# Rattus norvegicus Washc4 – WASH complex subunit 4 [D4A7I6]

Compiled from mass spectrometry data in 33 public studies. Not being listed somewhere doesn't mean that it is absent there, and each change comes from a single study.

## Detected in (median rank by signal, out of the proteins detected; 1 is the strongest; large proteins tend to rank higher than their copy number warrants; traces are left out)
- bone marrow mesenchymal stromal cells — rank 530 of 7300 (1 study)
- spinal cord — rank 1400 of 6700 (2 studies, 1000 to 1700)
- RCS cells — rank 1200 of 3400 (1 study)
- NR8383 cells — rank 1800 of 6000 (1 study)
- neurointermediate lobe of pituitary — rank 2100 of 7000 (1 study)
- INS-1E cells — rank 2200 of 6300 (2 studies, 1600 to 2800)
- prostate — rank 1800 of 3900 (1 study)
- kidney — rank 2500 of 7300 (3 studies, 1800 to 2700)
- cardiac fibroblasts — rank 1600 of 2800 (1 study)
- kidney tubules — rank 2300 of 5900 (1 study)
- glomerulus — rank 2400 of 6200 (1 study)
- PC12 cells — rank 2000 of 3700 (2 studies, 1800 to 2100)
- hippocampus — rank 2900 of 8000 (3 studies, 2800 to 4200)
- INS-1 cells — rank 2400 of 5000 (1 study)
- cultured neuronal cells — rank 2700 of 6300 (1 study)
- lung — rank 3000 of 7600 (2 studies, 2700 to 3400)
- liver — rank 2200 of 3900 (6 studies, 1300 to 2400)
- trigeminal ganglion — rank 2800 of 4800 (1 study)
- frontal cortex — rank 3200 of 5800 (2 studies, 2900 to 3400)
- heart primordium — rank 3700 of 7200 (1 study)
- primitive heart tube — rank 3800 of 7100 (1 study)
- cortical neurons — rank 3100 of 4700 (1 study)
- heart — rank 4000 of 6500 (2 studies, 3700 to 4300)

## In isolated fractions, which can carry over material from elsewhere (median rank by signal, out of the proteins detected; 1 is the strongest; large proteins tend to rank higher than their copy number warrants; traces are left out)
- INS-1E cells, membranes — rank 1600 of 9300 (1 study)

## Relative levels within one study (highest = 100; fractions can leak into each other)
- fractions of INS-1E cells: membranes 100, whole 52, cytoplasm 30, nucleus 15

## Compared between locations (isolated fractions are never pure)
- Rattus norvegicus; cardiac fibroblasts vs cardiomyocytes: 1.9× higher (n=3)
- Rattus norvegicus INS-1E cells; cytoplasm vs total lysate: 2.3× lower (n=3)
- Rattus norvegicus INS-1E cells; membrane fraction vs total lysate: 1.6× higher (n=3)
- Rattus norvegicus INS-1E cells; nucleus vs total lysate: 3.5× lower (n=3)
- Rattus norvegicus; leg muscle vs kidney: 1.5× lower (n=4)
- Rattus norvegicus; testis vs kidney: 2.5× lower (n=4)